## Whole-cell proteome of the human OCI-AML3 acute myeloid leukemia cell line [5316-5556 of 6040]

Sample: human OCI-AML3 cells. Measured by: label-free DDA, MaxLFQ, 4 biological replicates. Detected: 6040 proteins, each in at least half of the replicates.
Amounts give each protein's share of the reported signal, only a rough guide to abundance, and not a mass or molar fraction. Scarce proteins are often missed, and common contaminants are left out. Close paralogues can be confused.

gene	accession	protein	share (ppm)	found_in
HSDL1	Q3SXM5	Inactive hydroxysteroid dehydrogenase-like protein 1	5.7	3/4
SLC5A6	Q9Y289	Sodium-dependent multivitamin transporter	5.7	4/4
BAP1	Q92560	Ubiquitin carboxyl-terminal hydrolase BAP1	5.7	3/4
TASOR2	Q5VWN6	Protein TASOR 2	5.7	4/4
MRM2	Q9UI43	rRNA methyltransferase 2, mitochondrial	5.7	4/4
CEP57	Q86XR8	Centrosomal protein of 57 kDa	5.7	2/4
COX19	Q49B96	Cytochrome c oxidase assembly protein COX19	5.7	4/4
BRIP1	Q9BX63	Fanconi anemia group J protein	5.7	4/4
TLR7	Q9NYK1	Toll-like receptor 7	5.7	2/4
IFT74	Q96LB3	Intraflagellar transport protein 74 homolog	5.7	4/4
ALG11	Q2TAA5	GDP-Man:Man(3)GlcNAc(2)-PP-Dol alpha-1,2-mannosyltransferase	5.7	3/4
NACC2	Q96BF6	Nucleus accumbens-associated protein 2	5.6	4/4
SIL1	Q9H173	Nucleotide exchange factor SIL1	5.6	4/4
CUEDC2	Q9H467	CUE domain-containing protein 2	5.6	4/4
SLC25A32	Q9H2D1	Solute carrier family 25 member 32	5.6	4/4
ZFYVE16	Q7Z3T8	Zinc finger FYVE domain-containing protein 16	5.6	4/4
PLIN2	Q99541	Perilipin-2	5.6	3/4
MSL1	Q68DK7	Male-specific lethal 1 homolog	5.6	3/4
METTL15	A6NJ78	12S rRNA N(4)-cytidine methyltransferase METTL15	5.6	3/4
MTHFR	P42898	Methylenetetrahydrofolate reductase (NADPH)	5.6	3/4
SEC11C	Q9BY50	Signal peptidase complex catalytic subunit SEC11C	5.6	4/4
SLC44A1	Q8WWI5	Choline transporter-like protein 1	5.6	3/4
SIRT5	Q9NXA8	NAD-dependent protein deacylase sirtuin-5, mitochondrial	5.6	4/4
NOMO1	Q15155	BOS complex subunit NOMO1	5.6	4/4
EOGT	Q5NDL2	EGF domain-specific O-linked N-acetylglucosamine transferase	5.6	4/4
CYTH1	Q15438	Cytohesin-1	5.6	4/4
PNPLA2	Q96AD5	Patatin-like phospholipase domain-containing protein 2	5.6	3/4
SINHCAF	Q9NP50	SIN3-HDAC complex-associated factor	5.5	4/4
PIGN	O95427	GPI ethanolamine phosphate transferase 1	5.5	4/4
EYA3	Q99504	Protein phosphatase EYA3	5.5	4/4
NAGLU	P54802	Alpha-N-acetylglucosaminidase	5.5	3/4
WLS	Q5T9L3	Protein wntless homolog	5.5	4/4
ANO10	Q9NW15	Anoctamin-10	5.5	3/4
GPR108	Q9NPR9	Protein GPR108	5.5	4/4
NME7	Q9Y5B8	Nucleoside diphosphate kinase homolog 7	5.5	4/4
TIMP3	P35625	Metalloproteinase inhibitor 3	5.5	4/4
RNF13	O43567	E3 ubiquitin-protein ligase RNF13	5.5	3/4
CNNM3	Q8NE01	Metal transporter CNNM3	5.4	4/4
MED10	Q9BTT4	Mediator of RNA polymerase II transcription subunit 10	5.4	4/4
KCTD15	Q96SI1	BTB/POZ domain-containing protein KCTD15	5.4	4/4
ZHX3	Q9H4I2	Zinc fingers and homeoboxes protein 3	5.4	4/4
SLC4A7	Q9Y6M7	Sodium bicarbonate cotransporter 3	5.4	3/4
B4GALT1	P15291	Beta-1,4-galactosyltransferase 1	5.4	3/4
WRNIP1	Q96S55	ATPase WRNIP1	5.4	2/4
USP1	O94782	Ubiquitin carboxyl-terminal hydrolase 1	5.4	4/4
ICMT	O60725	Protein-S-isoprenylcysteine O-methyltransferase	5.4	4/4
RNASEH1	O60930	Ribonuclease H1	5.4	4/4
THEM6	Q8WUY1	Protein THEM6	5.4	2/4
TMPPE	Q6ZT21	Transmembrane protein with metallophosphoesterase domain	5.4	4/4
MCL1	Q07820	Induced myeloid leukemia cell differentiation protein Mcl-1	5.4	4/4
DNAJC15	Q9Y5T4	DnaJ homolog subfamily C member 15	5.4	2/4
FBXL18	Q96ME1	F-box/LRR-repeat protein 18	5.4	4/4
MRPL51	Q4U2R6	Large ribosomal subunit protein mL51	5.4	3/4
SIRT3	Q9NTG7	NAD-dependent protein deacetylase sirtuin-3, mitochondrial	5.4	4/4
IFITM3	Q01628	Interferon-induced transmembrane protein 3	5.4	2/4
RPP25L	Q8N5L8	Ribonuclease P protein subunit p25-like protein	5.3	4/4
NT5C3B	Q969T7	7-methylguanosine phosphate-specific 5'-nucleotidase	5.3	3/4
CASP10	Q92851	Caspase-10	5.3	3/4
CENPM	Q9NSP4	Centromere protein M	5.3	4/4
ZNF511	Q8NB15	Zinc finger protein 511	5.3	4/4
KLC2	Q9H0B6	Kinesin light chain 2	5.3	4/4
MCEE	Q96PE7	Methylmalonyl-CoA epimerase, mitochondrial	5.3	4/4
ATF7IP	Q6VMQ6	Activating transcription factor 7-interacting protein 1	5.3	3/4
ANKRD52	Q8NB46	Serine/threonine-protein phosphatase 6 regulatory ankyrin repeat subunit C	5.3	4/4
ORMDL2	Q53FV1	ORM1-like protein 2	5.3	4/4
ANAPC10	Q9UM13	Anaphase-promoting complex subunit 10	5.3	4/4
NAB2	Q15742	NGFI-A-binding protein 2	5.3	3/4
MAD2L2	Q9UI95	Mitotic spindle assembly checkpoint protein MAD2B	5.3	3/4
ZHX2	Q9Y6X8	Zinc fingers and homeoboxes protein 2	5.3	2/4
MTERF3	Q96E29	Transcription termination factor 3, mitochondrial	5.3	4/4
ATP23	Q9Y6H3	Mitochondrial inner membrane protease ATP23 homolog	5.3	4/4
VMA12	Q8N511	Vacuolar ATPase assembly protein VMA12	5.3	3/4
FBXO3	Q9UK99	F-box only protein 3	5.3	3/4
GIGYF1	O75420	GRB10-interacting GYF protein 1	5.3	4/4
TRNAU1AP	Q9NX07	tRNA selenocysteine 1-associated protein 1	5.3	3/4
FHL1	Q13642	Four and a half LIM domains protein 1	5.2	4/4
RBMX2	Q9Y388	RNA-binding motif protein, X-linked 2	5.2	4/4
RCCD1	A6NED2	RCC1 domain-containing protein 1	5.2	3/4
TPK1	Q9H3S4	Thiamine pyrophosphokinase 1	5.2	4/4
RAI1	Q7Z5J4	Retinoic acid-induced protein 1	5.2	4/4
THAP11	Q96EK4	THAP domain-containing protein 11	5.2	4/4
BIRC5	O15392	Baculoviral IAP repeat-containing protein 5	5.2	3/4
MCRS1	Q96EZ8	Microspherule protein 1	5.2	4/4
CEP44	Q9C0F1	Centrosomal protein of 44 kDa	5.2	4/4
BLTP2	Q14667	Bridge-like lipid transfer protein family member 2	5.2	4/4
ESCO2	Q56NI9	N-acetyltransferase ESCO2	5.2	4/4
ZFTRAF1	P0DTL6	Zinc finger TRAF-type-containing protein 1	5.2	3/4
PSMC3IP	Q9P2W1	Homologous-pairing protein 2 homolog	5.2	3/4
NT5DC3	Q86UY8	5'-nucleotidase domain-containing protein 3	5.2	3/4
SLC35E1	Q96K37	Solute carrier family 35 member E1	5.2	3/4
PSTPIP2	Q9H939	Proline-serine-threonine phosphatase-interacting protein 2	5.2	4/4
TOR2A	Q5JU69	Torsin-2A	5.2	4/4
MMAA	Q8IVH4	Methylmalonic aciduria type A protein, mitochondrial	5.2	3/4
SYNE2	Q8WXH0	Nesprin-2	5.1	4/4
BCAS3	Q9H6U6	BCAS3 microtubule associated cell migration factor	5.1	4/4
MED22	Q15528	Mediator of RNA polymerase II transcription subunit 22	5.1	2/4
SPTB	P11277	Spectrin beta chain, erythrocytic	5.1	3/4
IRX3	P78415	Iroquois-class homeodomain protein IRX-3	5.1	3/4
SLC35F6	Q8N357	Solute carrier family 35 member F6	5.1	4/4
TMT1A	Q9H8H3	Thiol S-methyltransferase TMT1A	5.1	4/4
PIAS4	Q8N2W9	E3 SUMO-protein ligase PIAS4	5.1	4/4
SLC20A2	Q08357	Sodium-dependent phosphate transporter 2	5.1	4/4
ZDHHC20	Q5W0Z9	Palmitoyltransferase ZDHHC20	5.1	4/4
MED13L	Q71F56	Mediator of RNA polymerase II transcription subunit 13-like	5.1	3/4
RMI1	Q9H9A7	RecQ-mediated genome instability protein 1	5.1	4/4
TMEM65	Q6PI78	Transmembrane protein 65	5.1	4/4
ELF2	Q15723	ETS-related transcription factor Elf-2	5.1	3/4
FPGT	O14772	Fucose-1-phosphate guanylyltransferase	5.1	4/4
CD58	P19256	Lymphocyte function-associated antigen 3	5.1	3/4
DENND4C	Q5VZ89	DENN domain-containing protein 4C	5.1	4/4
AKNA	Q7Z591	Microtubule organization protein AKNA	5.1	3/4
MAN1A1	P33908	Mannosyl-oligosaccharide 1,2-alpha-mannosidase IA	5	2/4
IL6R	P08887	Interleukin-6 receptor subunit alpha	5	4/4
ATG9A	Q7Z3C6	Autophagy-related protein 9A	5	3/4
FAR2	Q96K12	Fatty acyl-CoA reductase 2	5	4/4
PPCDC	Q96CD2	Phosphopantothenoylcysteine decarboxylase	5	4/4
ZNF618	Q5T7W0	Zinc finger protein 618	5	3/4
EMC4	Q5J8M3	ER membrane protein complex subunit 4	5	4/4
CARNMT1	Q8N4J0	Carnosine N-methyltransferase	5	4/4
ARHGEF11	O15085	Rho guanine nucleotide exchange factor 11	5	4/4
TRAPPC6A	O75865	Trafficking protein particle complex subunit 6A	5	4/4
TRMU	O75648	Mitochondrial tRNA-specific 2-thiouridylase 1	5	4/4
NAGPA	Q9UK23	N-acetylglucosamine-1-phosphodiester alpha-N-acetylglucosaminidase	5	4/4
PIBF1	Q8WXW3	Progesterone-induced-blocking factor 1	5	4/4
TXNDC15	Q96J42	Thioredoxin domain-containing protein 15	5	4/4
RWDD1	Q9H446	RWD domain-containing protein 1	5	3/4
GSTCD	Q8NEC7	Glutathione S-transferase C-terminal domain-containing protein	5	4/4
MAN2B2	Q9Y2E5	Epididymis-specific alpha-mannosidase	5	3/4
YPEL5	P62699	Protein yippee-like 5	4.9	4/4
RPS19BP1	Q86WX3	Active regulator of SIRT1	4.9	4/4
ABCC1	P33527	Multidrug resistance-associated protein 1	4.9	3/4
CLK2	P49760	Dual specificity protein kinase CLK2	4.9	4/4
WDR13	Q9H1Z4	WD repeat-containing protein 13	4.9	3/4
RP9	Q8TA86	Retinitis pigmentosa 9 protein	4.9	4/4
MTRES1	Q9P0P8	Mitochondrial transcription rescue factor 1	4.9	3/4
FUT4	P22083	Alpha-(1,3)-fucosyltransferase 4	4.9	4/4
PXN	P49023	Paxillin	4.9	4/4
RIN1	Q13671	Ras and Rab interactor 1	4.9	3/4
FLT3	P36888	Receptor-type tyrosine-protein kinase FLT3	4.9	4/4
WDR47	O94967	WD repeat-containing protein 47	4.9	3/4
KCTD5	Q9NXV2	BTB/POZ domain-containing protein KCTD5	4.8	3/4
NUDT7	P0C024	Peroxisomal coenzyme A diphosphatase NUDT7	4.8	4/4
FRMD8	Q9BZ67	FERM domain-containing protein 8	4.8	4/4
MPP7	Q5T2T1	MAGUK p55 subfamily member 7	4.8	3/4
NTHL1	P78549	Endonuclease III-like protein 1	4.8	3/4
NXF3	Q9H4D5	Nuclear RNA export factor 3	4.8	3/4
ATG12	O94817	Ubiquitin-like protein ATG12	4.8	3/4
USP11	P51784	Ubiquitin carboxyl-terminal hydrolase 11	4.8	4/4
ATG2B	Q96BY7	Autophagy-related protein 2 homolog B	4.8	4/4
NCOA3	Q9Y6Q9	Nuclear receptor coactivator 3	4.8	3/4
SLC39A6	Q13433	Zinc transporter ZIP6	4.8	4/4
SCNM1	Q9BWG6	Sodium channel modifier 1	4.8	3/4
BDH2	Q9BUT1	Dehydrogenase/reductase SDR family member 6	4.8	2/4
LRRC20	Q8TCA0	Leucine-rich repeat-containing protein 20	4.8	4/4
TSC1	Q92574	Hamartin	4.8	4/4
TOMM40L	Q969M1	Mitochondrial import receptor subunit TOM40B	4.8	3/4
NARF	Q9UHQ1	Nuclear prelamin A recognition factor	4.7	4/4
LDLR	P01130	Low-density lipoprotein receptor	4.7	4/4
TMEM69	Q5SWH9	Transmembrane protein 69	4.7	4/4
ANAPC16	Q96DE5	Anaphase-promoting complex subunit 16	4.7	3/4
EDEM1	Q92611	ER degradation-enhancing alpha-mannosidase-like protein 1	4.7	4/4
RINL	Q6ZS11	Ras and Rab interactor-like protein	4.7	4/4
KDM4B	O94953	Lysine-specific demethylase 4B	4.7	4/4
TMC8	Q8IU68	Transmembrane channel-like protein 8	4.7	3/4
FERMT1	Q9BQL6	Fermitin family homolog 1	4.7	3/4
CDCA7	Q9BWT1	Cell division cycle-associated protein 7	4.7	3/4
KLHDC3	Q9BQ90	Kelch domain-containing protein 3	4.7	4/4
NEDD9	Q14511	Enhancer of filamentation 1	4.7	4/4
INPP5A	Q14642	Inositol polyphosphate-5-phosphatase A	4.7	3/4
OSTM1	Q86WC4	Osteopetrosis-associated transmembrane protein 1	4.7	3/4
MOB2	Q70IA6	MOB kinase activator 2	4.7	3/4
DMAC2L	Q99766	ATP synthase subunit s, mitochondrial	4.7	4/4
LLGL1	Q15334	Lethal(2) giant larvae protein homolog 1	4.7	4/4
NAA38	Q9BRA0	N-alpha-acetyltransferase 38, NatC auxiliary subunit	4.7	4/4
MTFR2	Q6P444	Mitochondrial fission regulator 2	4.7	4/4
MAP3K1	Q13233	Mitogen-activated protein kinase kinase kinase 1	4.7	4/4
UBXN8	O00124	UBX domain-containing protein 8	4.6	4/4
CRBN	Q96SW2	Protein cereblon	4.6	4/4
STK11	Q15831	Serine/threonine-protein kinase STK11	4.6	3/4
ADCK5	Q3MIX3	Uncharacterized aarF domain-containing protein kinase 5	4.6	3/4
CENPK	Q9BS16	Centromere protein K	4.6	3/4
TADA1	Q96BN2	Transcriptional adapter 1	4.6	4/4
ZNF579	Q8NAF0	Zinc finger protein 579	4.6	4/4
TMCO6	Q96DC7	Transmembrane and coiled-coil domain-containing protein 6	4.6	3/4
PDCL	Q13371	Phosducin-like protein	4.6	4/4
RPAIN	Q86UA6	RPA-interacting protein	4.6	4/4
MIEF1	Q9NQG6	Mitochondrial dynamics protein MIEF1	4.6	3/4
PHF21A	Q96BD5	PHD finger protein 21A	4.6	3/4
LIN54	Q6MZP7	Protein lin-54 homolog	4.6	4/4
TAOK2	Q9UL54	Serine/threonine-protein kinase TAO2	4.6	3/4
HOMER1	Q86YM7	Homer protein homolog 1	4.5	2/4
RAB31	Q13636	Ras-related protein Rab-31	4.5	4/4
TMEM259	Q4ZIN3	Membralin	4.5	3/4
SETD7	Q8WTS6	Histone-lysine N-methyltransferase SETD7	4.5	4/4
ISCA1	Q9BUE6	Iron-sulfur cluster assembly 1 homolog, mitochondrial	4.5	3/4
MELK	Q14680	Maternal embryonic leucine zipper kinase	4.5	3/4
SENP6	Q9GZR1	Sentrin-specific protease 6	4.5	3/4
RBFOX2/RBFOX1	O43251	RNA binding protein fox-1 homolog 2	4.5	3/4
ZDHHC13	Q8IUH4	Palmitoyltransferase ZDHHC13	4.5	4/4
TUBB3	Q13509	Tubulin beta-3 chain	4.5	3/4
SEZ6L2	Q6UXD5	Seizure 6-like protein 2	4.5	3/4
EEPD1	Q7L9B9	Endonuclease/exonuclease/phosphatase family domain-containing protein 1	4.5	2/4
CLN5	O75503	Bis(monoacylglycero)phosphate synthase CLN5	4.5	3/4
ITM2B	Q9Y287	Integral membrane protein 2B	4.5	3/4
PRDM10	Q9NQV6	PR domain zinc finger protein 10	4.5	4/4
CAMSAP2	Q08AD1	Calmodulin-regulated spectrin-associated protein 2	4.5	4/4
RAB29	O14966	Ras-related protein Rab-7L1	4.5	3/4
HGSNAT	Q68CP4	Heparan-alpha-glucosaminide N-acetyltransferase	4.5	3/4
AGAP2	Q99490	Arf-GAP with GTPase, ANK repeat and PH domain-containing protein 2	4.5	4/4
MAP3K4	Q9Y6R4	Mitogen-activated protein kinase kinase kinase 4	4.4	3/4
SOWAHD	A6NJG2	Ankyrin repeat domain-containing protein SOWAHD	4.4	4/4
RASSF4	Q9H2L5	Ras association domain-containing protein 4	4.4	4/4
STK25	O00506	Serine/threonine-protein kinase 25	4.4	3/4
YBEY	P58557	Endoribonuclease YbeY	4.4	3/4
TEC	P42680	Tyrosine-protein kinase Tec	4.4	4/4
KLF13	Q9Y2Y9	Krueppel-like factor 13	4.4	4/4
MAN1A2	O60476	Mannosyl-oligosaccharide 1,2-alpha-mannosidase IB	4.4	4/4
NEU1	Q99519	Sialidase-1	4.4	3/4
RAC3	P60763	Ras-related C3 botulinum toxin substrate 3	4.4	4/4
JTB	O76095	Protein JTB	4.4	3/4
SDHD	O14521	Succinate dehydrogenase [ubiquinone] cytochrome b small subunit, mitochondrial	4.4	2/4
EXOG	Q9Y2C4	Nuclease EXOG, mitochondrial	4.3	4/4
STRADA	Q7RTN6	STE20-related kinase adapter protein alpha	4.3	4/4
MTO1	Q9Y2Z2	5-taurinomethyluridine-[tRNA] synthase subunit MTO1, mitochondrial	4.3	4/4
NPAT	Q14207	Protein NPAT	4.3	4/4
NKAPD1	Q6ZUT1	Uncharacterized protein NKAPD1	4.3	4/4
POLE2	P56282	DNA polymerase epsilon subunit 2	4.3	2/4
ARB2A	Q8WUF8	Cotranscriptional regulator ARB2A	4.3	3/4
SLC67A1	Q96BI1	Solute carrier family 67 member A1	4.3	4/4
ABCB8	Q9NUT2	Mitochondrial potassium channel ATP-binding subunit	4.3	3/4
JMJD1C	Q15652	Probable JmjC domain-containing histone demethylation protein 2C	4.3	3/4
MED30	Q96HR3	Mediator of RNA polymerase II transcription subunit 30	4.3	4/4
NOL4L	Q96MY1	Nucleolar protein 4-like	4.3	3/4
IGFBP7	Q16270	Insulin-like growth factor-binding protein 7	4.3	4/4
ENDOD1	O94919	Endonuclease domain-containing 1 protein	4.3	3/4
CERS6	Q6ZMG9	Ceramide synthase 6	4.3	2/4
CREB1/CREM	P16220	Cyclic AMP-responsive element-binding protein 1	4.3	2/4
TFEB	P19484	Transcription factor EB	4.3	3/4
MKNK1	Q9BUB5	MAP kinase-interacting serine/threonine-protein kinase 1	4.2	3/4
SPINDOC	Q9BUA3	Spindlin interactor and repressor of chromatin-binding protein	4.2	2/4
CINP	Q9BW66	Cyclin-dependent kinase 2-interacting protein	4.2	3/4